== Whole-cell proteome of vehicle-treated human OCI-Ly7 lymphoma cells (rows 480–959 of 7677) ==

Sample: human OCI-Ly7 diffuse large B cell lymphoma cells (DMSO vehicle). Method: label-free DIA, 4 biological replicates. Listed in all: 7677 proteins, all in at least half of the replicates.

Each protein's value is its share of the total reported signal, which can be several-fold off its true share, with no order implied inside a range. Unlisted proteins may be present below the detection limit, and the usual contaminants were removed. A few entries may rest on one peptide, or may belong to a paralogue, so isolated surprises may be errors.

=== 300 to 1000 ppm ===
gene_name	protein_id	name
ACTR1A/ACTR1B	P61163	Alpha-centractin
ARPC4	P59998	Actin-related protein 2/3 complex subunit 4
ATP1B3	P54709	Sodium/potassium-transporting ATPase subunit beta-3
ATP5IF1	Q9UII2	ATPase inhibitor, mitochondrial
ATP5MG	O75964	ATP synthase F(0) complex subunit g, mitochondrial
ATP5PD	O75947	ATP synthase peripheral stalk subunit d, mitochondrial
CLIC4	Q9Y696	Chloride intracellular channel protein 4
CLTA	P09496	Clathrin light chain A
CSTB	P04080	Cystatin-B
DLST	P36957	Dihydrolipoyllysine-residue succinyltransferase component of 2-oxoglutarate dehydrogenase complex, mitochondrial
EIF3L	Q9Y262	Eukaryotic translation initiation factor 3 subunit L
EPRS1	P07814	Bifunctional glutamate/proline--tRNA ligase
FXR1	P51114	RNA-binding protein FXR1
GART	P22102	Trifunctional purine biosynthetic protein adenosine-3
HLA-A/HLA-C/HLA-F/…	P04439	HLA class I histocompatibility antigen, A alpha chain
HLA-C/HLA-B	P10321	HLA class I histocompatibility antigen, C alpha chain
HLA-DRA/HLA-DQA2	P01903	HLA class II histocompatibility antigen, DR alpha chain
IGF2BP1/IGF2BP3	Q9NZI8	Insulin-like growth factor 2 mRNA-binding protein 1
LSM14A	Q8ND56	Protein LSM14 homolog A
LUC7L2/LUC7L	Q9Y383	Putative RNA-binding protein Luc7-like 2
NDUFS3	O75489	NADH dehydrogenase [ubiquinone] iron-sulfur protein 3, mitochondrial
PSMD1	Q99460	26S proteasome non-ATPase regulatory subunit 1
PSME3	P61289	Proteasome activator complex subunit 3
RPA1	P27694	Replication protein A 70 kDa DNA-binding subunit
SEC61A1	P61619	Protein transport protein Sec61 subunit alpha isoform 1
SEPTIN9	Q9UHD8	Septin-9
SERF2	P84101	Small EDRK-rich factor 2
SERPINB9	P50453	Serpin B9
SRRT	Q9BXP5	Serrate RNA effector molecule homolog
TARDBP	Q13148	TAR DNA-binding protein 43
THRAP3	Q9Y2W1	Thyroid hormone receptor-associated protein 3
TOP2A	P11388	DNA topoisomerase 2-alpha
UBE2D3/UBE2D2	P61077	Ubiquitin-conjugating enzyme E2 D3
UMPS	P11172	Uridine 5'-monophosphate synthase
ZC3HAV1	Q7Z2W4	Zinc finger CCCH-type antiviral protein 1

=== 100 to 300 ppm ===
gene_name	protein_id	description
ABCE1	P61221	ATP-binding cassette sub-family E member 1
ABCF1	Q8NE71	ATP-binding cassette sub-family F member 1
ACAD9	Q9H845	Complex I assembly factor ACAD9, mitochondrial
ACO2	Q99798	Aconitate hydratase, mitochondrial
ACOT7	O00154	Cytosolic acyl coenzyme A thioester hydrolase
ACP1	P24666	Low molecular weight phosphotyrosine protein phosphatase
ACTL6A	O96019	Actin-like protein 6A
ACTR3/ACTR3B	P61158	Actin-related protein 3
ADAR	P55265	Double-stranded RNA-specific adenosine deaminase
ADH5	P11766	Alcohol dehydrogenase class-3
AFG2A/PSMC5	Q8NB90	ATPase family gene 2 protein homolog A
AHSA1	O95433	Activator of 90 kDa heat shock protein ATPase homolog 1
AIFM1	O95831	Apoptosis-inducing factor 1, mitochondrial
AIMP1	Q12904	Aminoacyl tRNA synthase complex-interacting multifunctional protein 1
AIMP2	Q13155	Aminoacyl tRNA synthase complex-interacting multifunctional protein 2
AK2	P54819	Adenylate kinase 2, mitochondrial
ALDH18A1	P54886	Delta-1-pyrroline-5-carboxylate synthase
ALDH5A1	P51649	Succinate-semialdehyde dehydrogenase, mitochondrial
ANP32E	Q9BTT0	Acidic leucine-rich nuclear phosphoprotein 32 family member E
ANXA11	P50995	Annexin A11
ANXA5	P08758	Annexin A5
ANXA6	P08133	Annexin A6
ANXA7	P20073	Annexin A7
AP1B1/AP2B1	Q10567	AP-1 complex subunit beta-1
AP1G1	O43747	AP-1 complex subunit gamma-1
API5	Q9BZZ5	Apoptosis inhibitor 5
APRT	P07741	Adenine phosphoribosyltransferase
ARF4	P18085	ADP-ribosylation factor 4
ARL3	P36405	ADP-ribosylation factor-like protein 3
ARL6IP1	Q15041	ADP-ribosylation factor-like protein 6-interacting protein 1
ARL8B/ARL8A	Q9NVJ2	ADP-ribosylation factor-like protein 8B
ARPC1B	O15143	Actin-related protein 2/3 complex subunit 1B
ARPC2	O15144	Actin-related protein 2/3 complex subunit 2
ARPC3	O15145	Actin-related protein 2/3 complex subunit 3
ASF1B/ASF1A	Q9NVP2	Histone chaperone ASF1B
ASNS	P08243	Asparagine synthetase [glutamine-hydrolyzing]
ATAD3B/ATAD3A	Q5T9A4	ATPase family AAA domain-containing protein 3B
ATL2	Q8NHH9	Atlastin-2
ATP2A2	P16615	Sarcoplasmic/endoplasmic reticulum calcium ATPase 2
ATP5MF	P56134	ATP synthase F(0) complex subunit f, mitochondrial
ATXN2L/ATXN2	Q8WWM7	Ataxin-2-like protein
B2M	P61769	Beta-2-microglobulin
BAG2	O95816	BAG family molecular chaperone regulator 2
BANF1	O75531	Barrier-to-autointegration factor
BCAP31	P51572	B-cell receptor-associated protein 31
BCLAF1	Q9NYF8	Bcl-2-associated transcription factor 1
BTF3	P20290	Transcription factor BTF3
BUB3	O43684	Mitotic checkpoint protein BUB3
BZW2	Q9Y6E2	eIF5-mimic protein 1
CAD	P27708	Multifunctional protein CAD
CALM1/CALM2/CALM3	P0DP23	Calmodulin-1
CAND1	Q86VP6	Cullin-associated NEDD8-dissociated protein 1
CAPZA1/CAPZA2	P52907	F-actin-capping protein subunit alpha-1
CARM1	Q86X55	Histone-arginine methyltransferase CARM1
CARS1	P49589	Cysteine--tRNA ligase, cytoplasmic
CBFB	Q13951	Core-binding factor subunit beta
CCAR2	Q8N163	Cell cycle and apoptosis regulator protein 2
CCNDBP1	O95273	Cyclin-D1-binding protein 1
CD38	P28907	ADP-ribosyl cyclase/cyclic ADP-ribose hydrolase 1
CD74	P04233	HLA class II histocompatibility antigen gamma chain
CD79B	P40259	B-cell antigen receptor complex-associated protein beta chain
CDK1	P06493	Cyclin-dependent kinase 1
CDV3	Q9UKY7	Protein CDV3 homolog
CELF1	Q92879	CUGBP Elav-like family member 1
CHD4	Q14839	Chromodomain-helicase-DNA-binding protein 4
CHD8	Q9HCK8	Chromodomain-helicase-DNA-binding protein 8
CHMP4B	Q9H444	Charged multivesicular body protein 4b
CHORDC1	Q9UHD1	Cysteine and histidine-rich domain-containing protein 1
CHTOP	Q9Y3Y2	Chromatin target of PRMT1 protein
CIAPIN1	Q6FI81	Anamorsin
CLDND1	Q9NY35	Claudin domain-containing protein 1
CNDP2	Q96KP4	Cytosolic non-specific dipeptidase
COPA	P53621	Coatomer subunit alpha
COPB1	P53618	Coatomer subunit beta
COPG1	Q9Y678	Coatomer subunit gamma-1
COX5B	P10606	Cytochrome c oxidase subunit 5B, mitochondrial
COX6C	P09669	Cytochrome c oxidase subunit 6C
CPNE3	O75131	Copine-3
CPSF6	Q16630	Cleavage and polyadenylation specificity factor subunit 6
CRYZ	Q08257	Quinone oxidoreductase
CSDE1	O75534	Cold shock domain-containing protein E1
CSE1L	P55060	Exportin-2
CSNK2A1/CSNK2A3	P68400	Casein kinase II subunit alpha
CTPS1	P17812	CTP synthase 1
CYCS	P99999	Cytochrome c
CYFIP2	Q96F07	Cytoplasmic FMR1-interacting protein 2
CYRIB	Q9NUQ9	CYFIP-related Rac1 interactor B
DARS1	P14868	Aspartate--tRNA ligase, cytoplasmic
DBI	P07108	Acyl-CoA-binding protein
DCK	P27707	Deoxycytidine kinase
DCTPP1	Q9H773	dCTP pyrophosphatase 1
DDB1	Q16531	DNA damage-binding protein 1
DDOST	P39656	Dolichyl-diphosphooligosaccharide--protein glycosyltransferase 48 kDa subunit
DDT/DDTL	P30046	D-dopachrome decarboxylase
DDX1	Q92499	ATP-dependent RNA helicase DDX1
DDX17	Q92841	Probable ATP-dependent RNA helicase DDX17
DDX18	Q9NVP1	ATP-dependent RNA helicase DDX18
DDX39B	Q13838	Spliceosome RNA helicase DDX39B
DDX3Y/DDX3X	O15523	ATP-dependent RNA helicase DDX3Y
DDX6	P26196	Probable ATP-dependent RNA helicase DDX6
DECR1	Q16698	2,4-dienoyl-CoA reductase [(3E)-enoyl-CoA-producing], mitochondrial
DEK	P35659	Protein DEK
DHCR7	Q9UBM7	7-dehydrocholesterol reductase
DHFR/DHFR2	P00374	Dihydrofolate reductase
DHX57	Q6P158	Putative ATP-dependent RNA helicase DHX57
DLAT	P10515	Dihydrolipoyllysine-residue acetyltransferase component of pyruvate dehydrogenase complex, mitochondrial
DLD	P09622	Dihydrolipoyl dehydrogenase, mitochondrial
DNAJA2	O60884	DnaJ homolog subfamily A member 2
DNAJC8	O75937	DnaJ homolog subfamily C member 8
DNAJC9	Q8WXX5	DnaJ homolog subfamily C member 9
DNMT1	P26358	DNA (cytosine-5)-methyltransferase 1
DPP3	Q9NY33	Dipeptidyl peptidase 3
DTYMK	P23919	Thymidylate kinase
DYNC1H1	Q14204	Cytoplasmic dynein 1 heavy chain 1
DYNLL1	P63167	Dynein light chain 1, cytoplasmic
EDF1	O60869	Endothelial differentiation-related factor 1
EHD1/EHD3/EHD2	Q9H4M9	EH domain-containing protein 1
EIF2A	Q9BY44	Eukaryotic translation initiation factor 2A
EIF2S1	P05198	Eukaryotic translation initiation factor 2 subunit 1
EIF2S2	P20042	Eukaryotic translation initiation factor 2 subunit 2
EIF3A	Q14152	Eukaryotic translation initiation factor 3 subunit A
EIF3B	P55884	Eukaryotic translation initiation factor 3 subunit B
EIF3C/EIF3CL	Q99613	Eukaryotic translation initiation factor 3 subunit C
EIF3D	O15371	Eukaryotic translation initiation factor 3 subunit D
EIF3E	P60228	Eukaryotic translation initiation factor 3 subunit E
EIF3H	O15372	Eukaryotic translation initiation factor 3 subunit H
EIF3J	O75822	Eukaryotic translation initiation factor 3 subunit J
EIF4E	P06730	Eukaryotic translation initiation factor 4E
EIF4G2	P78344	Eukaryotic translation initiation factor 4 gamma 2
EIF5	P55010	Eukaryotic translation initiation factor 5
EIF5B	O60841	Eukaryotic translation initiation factor 5B
EIF6	P56537	Eukaryotic translation initiation factor 6
ELAC2	Q9BQ52	Zinc phosphodiesterase ELAC protein 2
ELOC	Q15369	Elongin-C
ENOPH1	Q9UHY7	Enolase-phosphatase E1
ERP29	P30040	Endoplasmic reticulum resident protein 29
ERP44	Q9BS26	Endoplasmic reticulum resident protein 44
ESD	P10768	S-formylglutathione hydrolase
ETFA	P13804	Electron transfer flavoprotein subunit alpha, mitochondrial
ETFB	P38117	Electron transfer flavoprotein subunit beta
EWSR1	Q01844	RNA-binding protein EWS
EXOC3	O60645	Exocyst complex component 3
FARSA	Q9Y285	Phenylalanine--tRNA ligase alpha subunit
FARSB	Q9NSD9	Phenylalanine--tRNA ligase beta subunit
FDFT1	P37268	Squalene synthase
FERMT3	Q86UX7	Fermitin family homolog 3
FKBP4	Q02790	Peptidyl-prolyl cis-trans isomerase FKBP4
FLNA	P21333	Filamin-A
GALK1	P51570	Galactokinase
GARS1	P41250	Glycine--tRNA ligase
GCN1	Q92616	Stalled ribosome sensor GCN1
GLO1	Q04760	Lactoylglutathione lyase
GLRX3	O76003	Glutaredoxin-3
GLS	O94925	Glutaminase kidney isoform, mitochondrial
GNAS/GNAI2/GNAI3/…	P63092	Guanine nucleotide-binding protein G(s) subunit alpha isoforms short
GNB1/GNB4/GNB2	P62873	Guanine nucleotide-binding protein G(I)/G(S)/G(T) subunit beta-1
GOT1	P17174	Aspartate aminotransferase, cytoplasmic
GRB2	P62993	Growth factor receptor-bound protein 2
GSPT1	P15170	Eukaryotic peptide chain release factor GTP-binding subunit ERF3A
GSTO1	P78417	Glutathione S-transferase omega-1
GTF2I	P78347	General transcription factor II-I
HADH	Q16836	Hydroxyacyl-coenzyme A dehydrogenase, mitochondrial
HADHA	P40939	Trifunctional enzyme subunit alpha, mitochondrial
HADHB	P55084	Trifunctional enzyme subunit beta, mitochondrial
HAT1	O14929	Histone acetyltransferase type B catalytic subunit
HDGF	P51858	Hepatoma-derived growth factor
HLA-DPA1	P20036	HLA class II histocompatibility antigen, DP alpha 1 chain
HMGN1	P05114	Non-histone chromosomal protein HMG-14
HNRNPA0	Q13151	Heterogeneous nuclear ribonucleoprotein A0
HNRNPDL	O14979	Heterogeneous nuclear ribonucleoprotein D-like
HNRNPH2	P55795	Heterogeneous nuclear ribonucleoprotein H2
HNRNPUL1	Q9BUJ2	Heterogeneous nuclear ribonucleoprotein U-like protein 1
HNRNPUL2	Q1KMD3	Heterogeneous nuclear ribonucleoprotein U-like protein 2
HPRT1	P00492	Hypoxanthine-guanine phosphoribosyltransferase
HSD17B10	Q99714	3-hydroxyacyl-CoA dehydrogenase type-2
HSD17B12	Q53GQ0	Very-long-chain 3-oxoacyl-CoA reductase
HSP90AB2P	Q58FF8	Putative heat shock protein HSP 90-beta 2
IARS1	P41252	Isoleucine--tRNA ligase, cytoplasmic
ICAM2	P13598	Intercellular adhesion molecule 2
IDH1	O75874	Isocitrate dehydrogenase [NADP] cytoplasmic
IDH3A	P50213	Isocitrate dehydrogenase [NAD] subunit alpha, mitochondrial
IDH3B	O43837	Isocitrate dehydrogenase [NAD] subunit beta, mitochondrial
IFI16	Q16666	Gamma-interferon-inducible protein 16
IGF2BP3	O00425	Insulin-like growth factor 2 mRNA-binding protein 3
IKZF3	Q9UKT9	Zinc finger protein Aiolos
IMMT	Q16891	MICOS complex subunit MIC60
IPO5	O00410	Importin-5
IPO7	O95373	Importin-7
IQGAP1	P46940	Ras GTPase-activating-like protein IQGAP1
ISG15	P05161	Ubiquitin-like protein ISG15
JAGN1	Q8N5M9	Protein jagunal homolog 1
JPT1	Q9UK76	Jupiter microtubule associated homolog 1
KARS1	Q15046	Lysine--tRNA ligase
KIF11	P52732	Kinesin-like protein KIF11
KIF5B/KIF5C/KIF5A	P33176	Kinesin-1 heavy chain
KIFC1	Q9BW19	Kinesin-like protein KIFC1
KRAS/HRAS	P01116	GTPase KRas
LAMP2	P13473	Lysosome-associated membrane glycoprotein 2
LASP1	Q14847	LIM and SH3 domain protein 1
LBR	Q14739	Delta(14)-sterol reductase LBR
LMAN1	P49257	Protein ERGIC-53
LMAN2	Q12907	Vesicular integral-membrane protein VIP36
LMNB2	Q03252	Lamin-B2
LRPPRC	P42704	Leucine-rich PPR motif-containing protein, mitochondrial
LRRC59	Q96AG4	Leucine-rich repeat-containing protein 59
LSM6	P62312	U6 snRNA-associated Sm-like protein LSm6
LSM8	O95777	U6 snRNA-associated Sm-like protein LSm8
LTA4H	P09960	Leukotriene A-4 hydrolase
MAD2L1	Q13257	Mitotic spindle assembly checkpoint protein MAD2A
MAGOH/MAGOHB	P61326	Protein mago nashi homolog
MANF	P55145	Mesencephalic astrocyte-derived neurotrophic factor
MAP2K1	Q02750	Dual specificity mitogen-activated protein kinase kinase 1
MARS1	P56192	Methionine--tRNA ligase, cytoplasmic
MKI67	P46013	Proliferation marker protein Ki-67
MSH6	P52701	DNA mismatch repair protein Msh6
MT-CO2	P00403	Cytochrome c oxidase subunit 2
MT-CYB	P00156	Cytochrome b
MTHFD2	P13995	Bifunctional methylenetetrahydrofolate dehydrogenase/cyclohydrolase, mitochondrial
MYBBP1A	Q9BQG0	Myb-binding protein 1A
MYL1	P05976	Myosin light chain 1/3, skeletal muscle isoform
MYL12B/MYL12A	O14950	Myosin regulatory light chain 12B
NAA10/NAA11	P41227	N-alpha-acetyltransferase 10
NAA15/NAA16	Q9BXJ9	N-alpha-acetyltransferase 15, NatA auxiliary subunit
NAA50	Q9GZZ1	N-alpha-acetyltransferase 50
NAE1	Q13564	NEDD8-activating enzyme E1 regulatory subunit
NANS	Q9NR45	N-acetylneuraminate-9-phosphate synthase
NARS1	O43776	Asparagine--tRNA ligase, cytoplasmic
NDE1/NDEL1	Q9NXR1	Nuclear distribution protein nudE homolog 1
NDUFA10	O95299	NADH dehydrogenase [ubiquinone] 1 alpha subcomplex subunit 10, mitochondrial
NFKB1	P19838	Nuclear factor NF-kappa-B p105 subunit
NIP7	Q9Y221	60S ribosome subunit biogenesis protein NIP7 homolog
NOP2	P46087	28S rRNA (cytosine(4447)-C(5))-methyltransferase
NOP56	O00567	Nucleolar protein 56
NOP58	Q9Y2X3	Nucleolar protein 58
NPEPPS	P55786	Puromycin-sensitive aminopeptidase
NSFL1C	Q9UNZ2	NSFL1 cofactor p47
NUCKS1	Q9H1E3	Nuclear ubiquitous casein and cyclin-dependent kinase substrate 1
NUDCD2	Q8WVJ2	NudC domain-containing protein 2
NUF2	Q9BZD4	Kinetochore protein Nuf2
NUMA1	Q14980	Nuclear mitotic apparatus protein 1
NUP93	Q8N1F7	Nuclear pore complex protein Nup93
NUP98	P52948	Nuclear pore complex protein Nup98-Nup96
NUSAP1	Q9BXS6	Nucleolar and spindle-associated protein 1
OLA1	Q9NTK5	Obg-like ATPase 1
OSTF1	Q92882	Osteoclast-stimulating factor 1
OTUB1	Q96FW1	Ubiquitin thioesterase OTUB1
PAK2/PAK1/PAK3	Q13177	Serine/threonine-protein kinase PAK 2
PAPSS1	O43252	Bifunctional 3'-phosphoadenosine 5'-phosphosulfate synthase 1
PCMT1	P22061	Protein-L-isoaspartate(D-aspartate) O-methyltransferase
PCNP	Q8WW12	PEST proteolytic signal-containing nuclear protein
PDCD4	Q53EL6	Programmed cell death protein 4
PDCD5	O14737	Programmed cell death protein 5
PDCD6IP	Q8WUM4	Programmed cell death 6-interacting protein
PDHA1/PDHA2	P08559	Pyruvate dehydrogenase E1 component subunit alpha, somatic form, mitochondrial
PFAS	O15067	Phosphoribosylformylglycinamidine synthase
PFKP/PFKM/PFKL	Q01813	ATP-dependent 6-phosphofructokinase, platelet type
PHF5A	Q7RTV0	PHD finger-like domain-containing protein 5A
PLCG2	P16885	1-phosphatidylinositol 4,5-bisphosphate phosphodiesterase gamma-2
PMPCB/UQCRC1	O75439	Mitochondrial-processing peptidase subunit beta
PNN	Q9H307	Pinin
PNP	P00491	Purine nucleoside phosphorylase
PPA1	Q15181	Inorganic pyrophosphatase
PPA2	Q9H2U2	Inorganic pyrophosphatase 2, mitochondrial
PPIF	P30405	Peptidyl-prolyl cis-trans isomerase F, mitochondrial
PPIL1	Q9Y3C6	Peptidyl-prolyl cis-trans isomerase-like 1
PPP1CA	P62136	Serine/threonine-protein phosphatase PP1-alpha catalytic subunit
PPP1CB/PPP1CA/PPP1CC	P62140	Serine/threonine-protein phosphatase PP1-beta catalytic subunit
PPP1R2	P41236	Protein phosphatase inhibitor 2
PPP5C	P53041	Serine/threonine-protein phosphatase 5
PPP6C	O00743	Serine/threonine-protein phosphatase 6 catalytic subunit
PRDX5	P30044	Peroxiredoxin-5, mitochondrial
PRDX6	P30041	Peroxiredoxin-6
PRKDC	P78527	DNA-dependent protein kinase catalytic subunit
PRMT1	Q99873	Protein arginine N-methyltransferase 1
PRPF8	Q6P2Q9	Pre-mRNA-processing-splicing factor 8
PRPS1/PRPS1L1	P60891	Ribose-phosphate pyrophosphokinase 1
PRPS2/PRPS1	P11908	Ribose-phosphate pyrophosphokinase 2
PSMB10	P40306	Proteasome subunit beta type-10
PSMB2	P49721	Proteasome subunit beta type-2
PSMB3	P49720	Proteasome subunit beta type-3
PSMB5	P28074	Proteasome subunit beta type-5
PSMB6	P28072	Proteasome subunit beta type-6
PSMB7	Q99436	Proteasome subunit beta type-7
PSMB8	P28062	Proteasome subunit beta type-8
PSMC3	P17980	26S proteasome regulatory subunit 6A
PSMC4	P43686	26S proteasome regulatory subunit 6B
PSMC5	P62195	26S proteasome regulatory subunit 8
PSMC6	P62333	26S proteasome regulatory subunit 10B
PSMD11	O00231	26S proteasome non-ATPase regulatory subunit 11
PSMD12	O00232	26S proteasome non-ATPase regulatory subunit 12
PSMD13	Q9UNM6	26S proteasome non-ATPase regulatory subunit 13
PSMD14	O00487	26S proteasome non-ATPase regulatory subunit 14
PSMD3	O43242	26S proteasome non-ATPase regulatory subunit 3
PSMD4	P55036	26S proteasome non-ATPase regulatory subunit 4
PSMD6	Q15008	26S proteasome non-ATPase regulatory subunit 6
PSMD7	P51665	26S proteasome non-ATPase regulatory subunit 7
PSMD9	O00233	26S proteasome non-ATPase regulatory subunit 9
PSME1	Q06323	Proteasome activator complex subunit 1
QARS1	P47897	Glutamine--tRNA ligase
RAB14	P61106	Ras-related protein Rab-14
RAB1A	P62820	Ras-related protein Rab-1A
RAB35	Q15286	Ras-related protein Rab-35
RAB5C/RAB5A/RAB5B	P51148	Ras-related protein Rab-5C
RAB7A	P51149	Ras-related protein Rab-7a
RAB8A/RAB1A/RAB8B/…	P61006	Ras-related protein Rab-8A
RAC1	P63000	Ras-related C3 botulinum toxin substrate 1
RAD23B/RAD23A	P54727	UV excision repair protein RAD23 homolog B
RAE1	P78406	mRNA export factor RAE1
RANGAP1	P46060	Ran GTPase-activating protein 1
RARS1	P54136	Arginine--tRNA ligase, cytoplasmic
RBM17	Q96I25	Splicing factor 45
RBM3	P98179	RNA-binding protein 3
RBM39	Q14498	RNA-binding protein 39
RBM4/RBM4B	Q9BWF3	RNA-binding protein 4
RCC1	P18754	Regulator of chromosome condensation
RCSD1	Q6JBY9	CapZ-interacting protein
RECQL	P46063	ATP-dependent DNA helicase Q1
RNASEH2B	Q5TBB1	Ribonuclease H2 subunit B
RNPS1	Q15287	RNA-binding protein with serine-rich domain 1
RPA2	P15927	Replication protein A 32 kDa subunit
RPF2	Q9H7B2	Ribosome production factor 2 homolog
RPL36AL	Q969Q0	Ribosomal protein eL42-like
RPL38	P63173	Large ribosomal subunit protein eL38
RPN2	P04844	Dolichyl-diphosphooligosaccharide--protein glycosyltransferase subunit 2
RPS27A	P62979	Ubiquitin-ribosomal protein eS31 fusion protein
RPS4Y1	P22090	Small ribosomal subunit protein eS4, Y isoform 1
RRM2	P31350	Ribonucleoside-diphosphate reductase subunit M2
RRP12	Q5JTH9	RRP12-like protein
RTN3	O95197	Reticulon-3
RTRAF	Q9Y224	RNA transcription, translation and transport factor protein
RUVBL1	Q9Y265	RuvB-like 1
SAE1	Q9UBE0	SUMO-activating enzyme subunit 1
SAR1A/SAR1B	Q9NR31	Small COPII coat GTPase SAR1A
SARNP	P82979	SAP domain-containing ribonucleoprotein
SARS1	P49591	Serine--tRNA ligase, cytoplasmic
SBDS	Q9Y3A5	Ribosome maturation protein SBDS
SDHA	P31040	Succinate dehydrogenase [ubiquinone] flavoprotein subunit, mitochondrial
SEC22B	O75396	Vesicle-trafficking protein SEC22b
SEC23B	Q15437	Protein transport protein Sec23B
SEC61B	P60468	Protein transport protein Sec61 subunit beta
SEC62	Q99442	Translocation protein SEC62
SELENOH	Q8IZQ5	Selenoprotein H
SEPTIN2	Q15019	Septin-2
SEPTIN6/SEPTIN11/SEPTIN8	Q14141	Septin-6
SF1	Q15637	Splicing factor 1
SF3A1	Q15459	Splicing factor 3A subunit 1
SF3A2	Q15428	Splicing factor 3A subunit 2
SF3A3	Q12874	Splicing factor 3A subunit 3
SF3B1	O75533	Splicing factor 3B subunit 1
SF3B2	Q13435	Splicing factor 3B subunit 2
SF3B3	Q15393	Splicing factor 3B subunit 3
SF3B4	Q15427	Splicing factor 3B subunit 4
SF3B6	Q9Y3B4	Splicing factor 3B subunit 6
SH3BGRL3	Q9H299	SH3 domain-binding glutamic acid-rich-like protein 3
SKP1	P63208	S-phase kinase-associated protein 1
SLC22A8	Q8TCC7	Organic anion transporter 3
SLC25A1	P53007	Tricarboxylate transport protein, mitochondrial
SLC25A6	P12236	ADP/ATP translocase 3
SLC3A2	P08195	Amino acid transporter heavy chain SLC3A2
SLIRP	Q9GZT3	SRA stem-loop-interacting RNA-binding protein, mitochondrial
SMAP	O00193	Small acidic protein
SMARCA4/SMARCA2	P51532	SWI/SNF-related matrix-associated actin-dependent regulator of chromatin subfamily A member 4
SMARCA5	O60264	SWI/SNF-related matrix-associated actin-dependent regulator of chromatin subfamily A member 5
SMARCC1/SMARCC2	Q92922	SWI/SNF complex subunit SMARCC1
SMC2	O95347	Structural maintenance of chromosomes protein 2
SNRNP200	O75643	U5 small nuclear ribonucleoprotein 200 kDa helicase
SNRNP70	P08621	U1 small nuclear ribonucleoprotein 70 kDa
SNRPA1	P09661	U2 small nuclear ribonucleoprotein A'
SNRPB2	P08579	U2 small nuclear ribonucleoprotein B''
SNRPD2	P62316	Small nuclear ribonucleoprotein Sm D2
SNRPF	P62306	Small nuclear ribonucleoprotein F
SNU13	P55769	NHP2-like protein 1
SNUPN	O95149	Snurportin-1
SNX12	Q9UMY4	Sorting nexin-12
SON	P18583	Protein SON
SPCS3	P61009	Signal peptidase complex subunit 3
SPTAN1	Q13813	Spectrin alpha chain, non-erythrocytic 1
SPTBN1	Q01082	Spectrin beta chain, non-erythrocytic 1
SRPRA	P08240	Signal recognition particle receptor subunit alpha
SRSF10	O75494	Serine/arginine-rich splicing factor 10
SRSF9	Q13242	Serine/arginine-rich splicing factor 9
SSB	P05455	Lupus La protein
SSR1	P43307	Translocon-associated protein subunit alpha
SSR4	P51571	Translocon-associated protein subunit delta
SSRP1	Q08945	FACT complex subunit SSRP1
STRAP	Q9Y3F4	Serine-threonine kinase receptor-associated protein
STT3A	P46977	Dolichyl-diphosphooligosaccharide--protein glycosyltransferase subunit STT3A
STX12	Q86Y82	Syntaxin-12
STX7	O15400	Syntaxin-7
SUCLG1	P53597	Succinate--CoA ligase [ADP/GDP-forming] subunit alpha, mitochondrial
SUMO1	P63165	Small ubiquitin-related modifier 1
SWAP70	Q9UH65	Switch-associated protein 70
TARS1/TARS3	P26639	Threonine--tRNA ligase 1, cytoplasmic
TBCA	O75347	Tubulin-specific chaperone A
TCEA1	P23193	Transcription elongation factor A protein 1
TCL1A	P56279	T-cell leukemia/lymphoma protein 1A
TCOF1	Q13428	Treacle protein
TIMM44	O43615	Mitochondrial import inner membrane translocase subunit TIM44
TIPRL	O75663	TIP41-like protein
TMA7	Q9Y2S6	Translation machinery-associated protein 7
TMED10	P49755	Transmembrane emp24 domain-containing protein 10
TMED2	Q15363	Transmembrane emp24 domain-containing protein 2
TMED5	Q9Y3A6	Transmembrane emp24 domain-containing protein 5
TMX1	Q9H3N1	Thioredoxin-related transmembrane protein 1
TNPO1	Q92973	Transportin-1
TOMM40	O96008	Mitochondrial import receptor subunit TOM40 homolog
TRA2A	Q13595	Transformer-2 protein homolog alpha
TRAP1	Q12931	Heat shock protein 75 kDa, mitochondrial
TRIP13	Q15645	Pachytene checkpoint protein 2 homolog
TRIR	Q9BQ61	Telomerase RNA component interacting RNase
TSN	Q15631	Translin
TTC1	Q99614	Tetratricopeptide repeat protein 1
TUT4	Q5TAX3	Terminal uridylyltransferase 4
TXNDC17	Q9BRA2	Thioredoxin domain-containing protein 17
TXNL1	O43396	Thioredoxin-like protein 1
TXNRD1	Q16881	Thioredoxin reductase 1, cytoplasmic
U2AF1	Q01081	Splicing factor U2AF 35 kDa subunit
UBAP2L	Q14157	Ubiquitin-associated protein 2-like
UBE2V1/UBE2V2	Q13404	Ubiquitin-conjugating enzyme E2 variant 1
UBL5	Q9BZL1	Ubiquitin-like protein 5
UGP2	Q16851	UTP--glucose-1-phosphate uridylyltransferase
UHRF1	Q96T88	E3 ubiquitin-protein ligase UHRF1
UPF1	Q92900	Regulator of nonsense transcripts 1
UQCRC1	P31930	Cytochrome b-c1 complex subunit 1, mitochondrial
UQCRC2	P22695	Cytochrome b-c1 complex subunit 2, mitochondrial
UQCRFS1/UQCRFS1P1	P47985	Cytochrome b-c1 complex subunit Rieske, mitochondrial
USO1	O60763	General vesicular transport factor p115
UVRAG	Q9P2Y5	UV radiation resistance-associated gene protein
VAMP8	Q9BV40	Vesicle-associated membrane protein 8
VAPA	Q9P0L0	Vesicle-associated membrane protein-associated protein A
VAPB	O95292	Vesicle-associated membrane protein-associated protein B/C
VARS1	P26640	Valine--tRNA ligase
VBP1	P61758	Prefoldin subunit 3
VCL	P18206	Vinculin
VPS29	Q9UBQ0	Vacuolar protein sorting-associated protein 29
VPS35	Q96QK1	Vacuolar protein sorting-associated protein 35
VRK1	Q99986	Serine/threonine-protein kinase VRK1
WARS1	P23381	Tryptophan--tRNA ligase, cytoplasmic
WDR1	O75083	WD repeat-containing protein 1
XPNPEP1	Q9NQW7	Xaa-Pro aminopeptidase 1
XPO1	O14980	Exportin-1
YARS1	P54577	Tyrosine--tRNA ligase, cytoplasmic
YBX1	P67809	Y-box-binding protein 1
ZEB1	P37275	Zinc finger E-box-binding homeobox 1
ZNF324/ZNF324B	O75467	Zinc finger protein 324A